# Os04g0508200 (Isocitrate dehydrogenase), Oryza sativa [A0A0P0WCM6]

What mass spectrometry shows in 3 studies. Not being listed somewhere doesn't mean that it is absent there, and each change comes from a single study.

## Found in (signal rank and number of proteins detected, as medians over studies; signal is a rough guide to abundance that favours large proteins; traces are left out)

- seed [#400 of 6000 (1 study)]
- leaf [#750 of 7700 (2 studies, 440 to 1100)]
- seedling [#840 of 4200 (1 study)]